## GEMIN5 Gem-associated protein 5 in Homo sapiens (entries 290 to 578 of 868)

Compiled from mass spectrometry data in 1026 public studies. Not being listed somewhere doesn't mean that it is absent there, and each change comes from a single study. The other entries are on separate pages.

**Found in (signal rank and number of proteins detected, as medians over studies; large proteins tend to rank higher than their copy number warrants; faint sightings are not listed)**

- 22Rv1 cells [#1600 of 5600 (6 studies, 720 to 2600)]
- melanoma [#1800 of 7400 (2 studies, 1400 to 2300)]
- SU.86.86 cells [#1900 of 7900 (1 study)]
- SH-SY5Y cells [#1900 of 7500 (13 studies, middle half 1500 to 2300)]
- Capan-2 cells [#1500 of 4900 (1 study)]
- fibroblasts [#1800 of 7000 (4 studies, 650 to 3000)]
- NCI-H23 cells [#1600 of 5400 (2 studies, 960 to 2300)]
- iPSC-derived midbrain progenitor cells [#1800 of 6700 (1 study)]
- bone marrow plasma cells [#1500 of 4900 (2 studies, 1200 to 1900)]
- EGI-1 cells [#1700 of 5800 (1 study)]
- MelJuSo cells [#1600 of 5000 (2 studies, 1200 to 2000)]
- OPM-2 cells [#2000 of 8100 (1 study)]
- MD55A3 cells [#1900 of 7700 (1 study)]
- EA.hy926 cells [#2000 of 7900 (2 studies, 1900 to 2100)]
- MOLM-13 cells [#1500 of 4800 (4 studies, 1200 to 2000)]
- colorectal tumor [#2000 of 8000 (2 studies, 760 to 3200)]
- HPB-ALL cells [#1300 of 3200 (1 study)]
- colon cancer cells [#1700 of 6100 (1 study)]
- NCI-H1650 cells [#1300 of 3300 (1 study)]
- HT-1080 cells [#1600 of 5000 (5 studies, 820 to 2900)]
- AML cells [#1700 of 5800 (4 studies, 190 to 1800)]
- SUP-T1 cells [#1200 of 3100 (1 study)]
- prostate cancer cells [#2100 of 8400 (2 studies, 1500 to 2700)]
- HEK293A cells [#1500 of 4400 (1 study)]
- H4 cells [#1600 of 5100 (1 study)]
- neural stem cells [#2100 of 8400 (2 studies, 1900 to 2300)]
- Panc-1 cells [#1800 of 6200 (6 studies, 760 to 2800)]
- QBI-293 cells [#1900 of 7000 (1 study)]
- SK-MEL-2 cells [#1900 of 6600 (1 study)]
- umbilical vein endothelial cells [#1700 of 5600 (4 studies, 820 to 3200)]
- Calu-3 cells [#2000 of 7400 (2 studies, 1400 to 2600)]
- endothelial cells [#1500 of 4300 (1 study)]
- KCNR cells [#2200 of 8700 (1 study)]
- SaOS-2 cells [#1700 of 5400 (2 studies, 1300 to 2100)]
- testis [#1800 of 5700 (1 study)]
- MM.1S cells [#1800 of 5600 (8 studies, middle half 1600 to 2300)]
- HEL cells [#1700 of 5500 (1 study)]
- N/TERT-1 keratinocytes [#2000 of 6900 (1 study)]
- bronchial epithelial cells [#1700 of 5500 (1 study)]
- DAOY cells [#1800 of 5900 (2 studies, 1700 to 1900)]
- ACHN cells [#1400 of 3400 (1 study)]
- LS174T cells [#1600 of 4700 (2 studies, 990 to 2300)]
- bronchial epithelial cells (Homo sapiens with Severe acute respiratory syndrome coronavirus 2) [#1700 of 5400 (1 study)]
- tumor [#1900 of 6200 (1 study)]
- U-87 MG cells [#1700 of 5200 (4 studies, 1000 to 2000)]
- NLF cells [#1400 of 3600 (1 study)]
- bronchial epithelial cells (Homo sapiens with Severe acute respiratory syndrome-related coronavirus) [#1800 of 5400 (1 study)]
- A549 cells (Homo sapiens with Severe acute respiratory syndrome coronavirus 2) [#1500 of 4100 (4 studies, 860 to 2200)]
- Mast97 cells [#2200 of 8700 (1 study)]
- Jurkat cells [#1900 of 6500 (14 studies, middle half 1500 to 2700)]
- Caki-2 cells [#1400 of 3300 (1 study)]
- Expi293F cells [#1400 of 3400 (1 study)]
- NCH82 cells [#1200 of 2600 (1 study)]
- acute myeloid leukemia cells [#1600 of 4300 (1 study)]
- SQ20B cells [#1400 of 3200 (1 study)]
- KARPAS-45 cells [#1400 of 3400 (1 study)]
- esophagus [#1900 of 5900 (2 studies, 1000 to 2700)]
- C-33 A cells [#900 of 1400 (1 study)]
- LNCaP cells [#1900 of 6300 (5 studies, 1300 to 2600)]
- 92-1 cells [#1300 of 2900 (1 study)]
- SUIT-2 cells [#1200 of 2300 (2 studies, 960 to 1400)]
- BxPC-3 cells [#1400 of 3300 (3 studies, 1400 to 1600)]
- medulloblastoma [#2200 of 7700 (2 studies, 1700 to 2600)]
- iPS cells [#1500 of 3800 (4 studies, 890 to 1700)]
- keratinocytes [#1600 of 4200 (4 studies, 750 to 2300)]
- VL-17A cells [#1900 of 6100 (1 study)]
- HLE-B3 cells [#1700 of 4600 (1 study)]
- blood platelets [#1600 of 4100 (1 study)]
- luminal progenitor cells [#1900 of 5800 (1 study)]
- MO3.13 cells [#1400 of 3200 (1 study)]
- neural progenitor cells [#1900 of 5700 (5 studies, 840 to 2700)]
- pancreatic neuroendocrine neoplasm [#2100 of 7000 (1 study)]
- KM12 cells [#1800 of 5500 (2 studies, 1600 to 2100)]
- dermal lymphatic endothelial cells [#1700 of 4600 (1 study)]
- KYSE-270 cells [#2300 of 8300 (1 study)]
- HPDE cells [#1300 of 2500 (1 study)]
- T cells [#1700 of 4400 (5 studies, 970 to 2400)]
- bone marrow mesenchymal progenitor cells [#1500 of 3500 (1 study)]
- iPSC-derived neurons [#2100 of 6600 (5 studies, 960 to 3400)]
- pluripotent stem cell-derived neurons [#1600 of 4100 (1 study)]
- ECRF24 cells [#1500 of 3300 (1 study)]
- white matter [#2100 of 6900 (1 study)]
- OV231 cells [#2200 of 7200 (1 study)]
- placenta barrier model [#2200 of 7000 (1 study)]
- patient-derived tumoroids [#2100 of 6600 (1 study)]
- HepG2 cells [#2000 of 6000 (20 studies, middle half 1000 to 2300)]
- vertebra bone marrow [#1900 of 5400 (1 study)]
- THP-1 cells [#1900 of 5100 (15 studies, middle half 1400 to 2200)]
- HCT-15 cells [#2000 of 5900 (2 studies, 1000 to 3000)]
- SK-N-BE(2)-C cells [#1800 of 4700 (1 study)]
- T47D cells [#1700 of 4300 (8 studies, middle half 1300 to 1900)]
- glioblastoma cells [#2100 of 6400 (5 studies, 490 to 3100)]
- high-grade glioma [#1800 of 4600 (1 study)]
- DKFZ-BT66 cells [#2000 of 5700 (1 study)]
- breast tumor [#1800 of 4900 (3 studies, 1800 to 3400)]
- PC-3 and PC-3M cells [#1400 of 2600 (1 study)]
- RPE1 cells [#1900 of 5100 (2 studies, 1300 to 2500)]
- SK-MEL-239 cells [#1800 of 4700 (1 study)]
- hematopoietic stem cells [#1600 of 3500 (1 study)]
- ES-2 cells [#1800 of 4800 (1 study)]
- HFF-1 cells [#1800 of 4700 (4 studies, 1500 to 3200)]
- brain endothelial cells [#2500 of 8500 (1 study)]
- A549-ACE2 cells (Homo sapiens with Severe acute respiratory syndrome-related coronavirus) [#2000 of 5700 (1 study)]
- SGBS preadipocytes [#1400 of 2600 (1 study)]
- oocytes [#1200 of 1900 (1 study)]
- LX-2 cells [#2300 of 7300 (2 studies)]
- enteroids [#2100 of 6300 (1 study)]
- naive T cells [#2000 of 5400 (1 study)]
- hepatic stellate cells [#2200 of 6400 (1 study)]
- MAST109 cells [#2500 of 8700 (1 study)]
- LN-18 cells [#1300 of 2300 (1 study)]
- cultured adipocytes [#2100 of 6000 (1 study)]
- MNT-1 cells [#2100 of 5800 (2 studies, 1200 to 2900)]
- KM12SM cells [#2200 of 6700 (1 study)]
- MV4-11 cells [#2200 of 6300 (6 studies, 1100 to 2900)]
- MKL-1 cells (Homo sapiens with Merkel cell polyomavirus) [#1700 of 3900 (1 study)]
- NCI-H2030 cells [#2100 of 5600 (2 studies, 1900 to 2200)]
- pancreatic tumor [#2500 of 8200 (2 studies, 2400 to 2700)]
- Ishikawa cells [#2000 of 5400 (2 studies, 1500 to 2600)]
- mammary xenograft tumor (Homo sapiens with Mus musculus) [#2500 of 8100 (1 study)]
- lung adenocarcinoma cells [#2400 of 7100 (2 studies, 1200 to 3500)]
- OVSAHO cells [#2000 of 5000 (1 study)]
- HMC3 cells [#2500 of 8100 (2 studies, 1700 to 3300)]
- UPMM2 cells [#1500 of 3000 (1 study)]
- cholangiocytes [#2400 of 7500 (1 study)]
- prefrontal cortex [#2600 of 8500 (1 study)]
- NCI-H838 cells [#1600 of 3100 (1 study)]
- memory T cells [#2100 of 5500 (1 study)]
- WM-266-4 cells [#1400 of 2500 (1 study)]
- brain organoids (Homo sapiens with Oropouche virus) [#2100 of 5200 (1 study)]
- chronic lymphocytic leukemia cells [#1600 of 3000 (1 study)]
- cancer-associated fibroblasts [#2300 of 6700 (2 studies, 1000 to 3700)]
- temporal cortex [#2100 of 5300 (1 study)]
- peripheral blood leukemia cells [#2200 of 5600 (3 studies, 1900 to 2200)]
- CD4+CCR6+ T cells [#2000 of 5000 (1 study)]
- PANC-1 and stellate cell co-culture [#1300 of 2000 (1 study)]
- iPSC-derived cardioids [#2000 of 4600 (1 study)]
- medulloblastoma tumor [#2600 of 8300 (1 study)]
- peripheral blood AML blasts [#2200 of 5500 (1 study)]
- cerebral organoids [#2300 of 6100 (7 studies, 1300 to 3700)]
- IGROV1 cells [#2100 of 5200 (1 study)]
- AC16 cells (Homo sapiens with Severe acute respiratory syndrome coronavirus 2) [#1900 of 4400 (1 study)]
- CHLA-266 cells [#1500 of 2700 (1 study)]
- valve interstitial cells [#2600 of 7600 (1 study)]
- H441 cells [#2600 of 7700 (2 studies, 2300 to 2900)]
- neural stem cell spheroids [#1500 of 2600 (1 study)]
- AC16 cells [#2400 of 6500 (2 studies, 2200 to 2600)]
- IMR-90 cells [#2600 of 7500 (1 study)]
- SCC61 cells [#1700 of 3300 (1 study)]
- pancreatic stellate cells [#1900 of 4200 (1 study)]
- MKN45 cells [#1500 of 2400 (1 study)]
- EBC-1 cells [#2500 of 7100 (1 study)]
- HUVEC [#2400 of 6500 (5 studies, 1300 to 3000)]
- skin fibroblasts [#1900 of 4100 (7 studies, 850 to 3000)]
- limbal epithelial stem cells [#1900 of 4100 (1 study)]
- iPSC-derived cardiomyocyte differentiation culture [#2000 of 4400 (1 study)]
- synovial fibroblasts [#2300 of 6000 (1 study)]
- bone marrow mesenchymal stromal cells [#2300 of 5800 (1 study)]
- Burkitt lymphoma tumor [#2100 of 4900 (1 study)]
- PEO1 cells [#2400 of 6300 (1 study)]
- NCI-H292 cells [#1400 of 2000 (1 study)]
- lung microvascular endothelial cells [#2100 of 4600 (1 study)]
- CD4+ T cells [#2700 of 7700 (2 studies, 2600 to 2800)]
- CuFi-5 cells [#1900 of 3700 (1 study)]
- mobilized peripheral blood CD34+ cells [#2800 of 8300 (1 study)]
- MUTZ-3 cells [#2000 of 4200 (1 study)]
- RERF-LC-KJ cells [#1800 of 3300 (1 study)]
- Hs 766T cells [#1600 of 2700 (1 study)]
- HFE145 cells [#1500 of 2400 (1 study)]
- H1688 cells [#1400 of 2200 (1 study)]
- WaGa cells (Homo sapiens with Merkel cell polyomavirus) [#2000 of 4200 (1 study)]
- HSB-2 cells [#1800 of 3300 (1 study)]
- anterior lens capsule [#2300 of 5500 (1 study)]
- cortical organoids [#2200 of 4900 (3 studies, 1600 to 3100)]
- pelvis bone marrow [#2300 of 5500 (1 study)]
- BT-474 cells [#2400 of 5800 (4 studies, 860 to 3200)]
- brain [#2400 of 5700 (2 studies, 2200 to 2500)]
- trophectoderm stem cells [#1700 of 3000 (1 study)]
- RCC4 cells [#2500 of 6300 (1 study)]
- kidney endothelial cells [#2900 of 8500 (1 study)]
- LN-229 cells [#1700 of 2900 (1 study)]
- OVCAR-3 cells [#3000 of 8700 (2 studies, 2500 to 3400)]
- KM12C cells [#2600 of 6800 (1 study)]
- germinal vesicle oocytes [#2500 of 6000 (1 study)]
- NBL-S cells [#2000 of 3900 (1 study)]
- iPSC-derived cardiomyocytes [#2600 of 6500 (3 studies, 1900 to 3900)]
- LNCaP AI cells [#2700 of 6700 (1 study)]
- MKN cells [#1500 of 2200 (1 study)]
- LPS141 cells [#2600 of 6600 (1 study)]
- H1944 cells [#1700 of 2700 (1 study)]
- THP-1 macrophages [#2400 of 5500 (6 studies, 1300 to 3600)]
- PL45 cells [#1600 of 2500 (1 study)]
- adipocytes [#1800 of 3000 (1 study)]
- aortic endothelial cells [#2600 of 6100 (2 studies, 2300 to 2800)]
- skeletal muscle myotubes [#1900 of 3400 (2 studies, 1600 to 2200)]
- proximal tubular epithelial cells [#2600 of 6400 (1 study)]
- endometrium [#2100 of 4000 (1 study)]
- SK-HEP-1 cells [#2000 of 3600 (1 study)]
- myocardium [#2600 of 6000 (1 study)]
- articular chondrocytes [#2800 of 7200 (1 study)]
- KGN cells [#2000 of 3800 (2 studies, 1700 to 2300)]
- SK-N-SH cells (Homo sapiens with Japanese encephalitis virus) [#1900 of 3200 (1 study)]
- SK-N-SH cells (Homo sapiens with West Nile virus) [#1900 of 3200 (1 study)]
- VCaP cells [#2600 of 6300 (2 studies, 1800 to 3400)]
- HFF-1 cells (Homo sapiens with Monkeypox virus) [#1800 of 3000 (1 study)]
- lung endothelial cells [#3100 of 8500 (1 study)]
- HCC1937 cells [#2100 of 4100 (1 study)]
- SeAx cells [#2000 of 3500 (1 study)]
- tonsil [#2400 of 5000 (1 study)]
- SK-OV-3 cells [#2400 of 4800 (3 studies, 1600 to 2400)]
- blastocyst [#2600 of 5800 (1 study)]
- HBLAK cells [#1700 of 2400 (1 study)]
- adrenal gland [#2800 of 6900 (2 studies, 1900 to 3700)]
- Huh7 xenograft tumor (Homo sapiens with Mus musculus) [#2300 of 4400 (1 study)]
- BT40 cells [#2300 of 4600 (1 study)]
- RH36 cells [#2200 of 4300 (1 study)]
- HSMM-C3 cells [#2200 of 4100 (1 study)]
- PeTa cells [#2100 of 3700 (1 study)]
- BJ fibroblasts [#1700 of 2500 (1 study)]
- lung [#2600 of 5800 (5 studies, 400 to 3800)]
- AGS cells [#2500 of 5300 (3 studies, 2500 to 2600)]
- KM12L4a cells [#2600 of 5600 (1 study)]
- H226 cells [#2000 of 3100 (1 study)]
- peripheral blood mononuclear cells [#2700 of 6100 (4 studies, 1200 to 4400)]
- leukemic stem/progenitor cells [#3100 of 7800 (1 study)]
- DU145 cells [#2800 of 6200 (2 studies, 2400 to 3200)]
- CD8+ T cells [#1900 of 2900 (1 study)]
- RPTEC/TERT1 cells [#2000 of 3300 (2 studies, 1700 to 2400)]
- meibomian gland carcinoma cells [#2200 of 3800 (1 study)]
- granulosa cells [#2600 of 5200 (2 studies, 1900 to 3300)]
- aortic smooth muscle cells [#2600 of 5300 (1 study)]
- skull bone marrow [#2400 of 4300 (1 study)]
- urinary bladder [#2400 of 4600 (1 study)]
- liver metastasis [#3000 of 7000 (1 study)]
- right atrium [#2600 of 5200 (1 study)]
- NIH:OVCAR-3 cells [#2500 of 4900 (1 study)]
- iPSC-derived macrophages [#3500 of 9100 (1 study)]
- AMO-1 cells [#2300 of 3900 (2 studies, 1400 to 3100)]
- transplanted colon organoids [#2500 of 4700 (1 study)]
- SK-N-SH cells [#2100 of 3300 (1 study)]
- MDA-MB-415 cells [#2300 of 4000 (1 study)]
- colon [#2700 of 5600 (2 studies, 2600 to 2900)]
- low-grade serous ovarian carcinoma cell lines [#2700 of 5500 (1 study)]
- stem cell-derived islets [#2500 of 4700 (1 study)]
- colon goblet cells [#3000 of 6800 (1 study)]
- ovarian tumor [#3100 of 7300 (3 studies, 1800 to 3400)]
- cardiac endothelial cells [#3400 of 8400 (1 study)]
- intestinal epithelial cell monolayers [#2700 of 5500 (1 study)]
- liver endothelial cells [#3400 of 8400 (1 study)]
- KMS-34 cells [#2500 of 4700 (1 study)]
- liver spheroids [#2900 of 5900 (1 study)]
- AML blasts [#2900 of 5800 (2 studies, 2300 to 3400)]
- coronary artery smooth muscle cells [#2400 of 4000 (1 study)]
- H1975 cells [#2100 of 3000 (1 study)]
- dermal fibroblasts [#2900 of 5800 (6 studies, 2200 to 3800)]
- iPSC-derived dopaminergic neurons [#3500 of 8800 (1 study)]
- SNU-387 cells [#3000 of 6300 (2 studies, 2200 to 3800)]
- colorectal adenoma [#3000 of 6300 (2 studies, 2500 to 3500)]
- ovarian carcinoma [#2500 of 4400 (1 study)]
- pancreatic islets [#2900 of 5800 (2 studies, 1800 to 4100)]
- sperm [#3200 of 6800 (2 studies, 1700 to 4600)]
- subcutaneous adipose tissue [#2400 of 3900 (1 study)]
- cardiac organoids [#3100 of 6600 (1 study)]
- cartilage chondrocytes [#2200 of 3100 (1 study)]
- organotypic epidermis [#3200 of 6700 (1 study)]
- lung tumor [#3000 of 5800 (2 studies, 2400 to 3600)]
- pelvis [#2900 of 5400 (1 study)]
- soleus muscle [#3000 of 5800 (1 study)]
- kidney tubulointerstitium [#3200 of 6800 (1 study)]
- hepatocytes [#2800 of 5100 (1 study)]
- choroid plexus organoids [#3100 of 6300 (1 study)]
- dental pulp stem cells [#2600 of 4400 (1 study)]
- bronchoalveolar lavage fluid [#2700 of 4600 (1 study)]
- monocyte-derived macrophages [#2800 of 5100 (2 studies, 2100 to 3600)]
- blood outgrowth endothelial cells [#3600 of 8300 (1 study)]
- neuroepithelial stem cells [#2300 of 3200 (1 study)]
- telencephalic organoids [#3000 of 5900 (1 study)]
- myoblasts [#2300 of 3400 (1 study)]
- kidney [#3200 of 6400 (1 study)]
- iPSC-derived endothelial cells [#3300 of 6700 (1 study)]
- CD34+ bone marrow cells [#2500 of 4100 (1 study)]
- breast [#3200 of 6600 (2 studies, 1800 to 4600)]
- myoblasts (Homo sapiens with Zika virus) [#2300 of 3300 (1 study)]
- double-positive cells [#3100 of 5800 (1 study)]
- SK-N-SH cells (Homo sapiens with Severe acute respiratory syndrome coronavirus 2) [#2800 of 4600 (1 study)]
- intestinal organoid monolayers (Homo sapiens with microbial community) [#3200 of 6300 (1 study)]
- Purkinje cells [#2400 of 3400 (1 study)]
- iPSC-derived microglia [#3300 of 6700 (2 studies, 3100 to 3600)]
- BeWo b30 cells [#2600 of 4000 (1 study)]